## Compounds identified in beef muscle from femur bones (Bos taurus)

Meat trimmed from beef femur bones was extracted and analysed by liquid chromatography with tandem mass spectrometry in a broad food metabolomics survey. Compounds were named by matching fragmentation spectra to public reference libraries, which covers only a small part of the sample.

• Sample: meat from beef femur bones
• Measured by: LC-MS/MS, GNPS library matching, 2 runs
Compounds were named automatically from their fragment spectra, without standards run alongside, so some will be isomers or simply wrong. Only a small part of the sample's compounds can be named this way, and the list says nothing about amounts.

| name | runs found in |
| --- | --- |
| Carnosine | 2/2 |
| Anserine | 1/2 |
| Histidine | 1/2 |
| Phenylalanine | 1/2 |
| Riboflavin | 1/2 |
| Tryptophan | 1/2 |
| Tyrosine | 1/2 |

Carnosine and anserine, histidine-containing dipeptides that buffer acid in skeletal muscle, are characteristic of meat, and free histidine was also matched.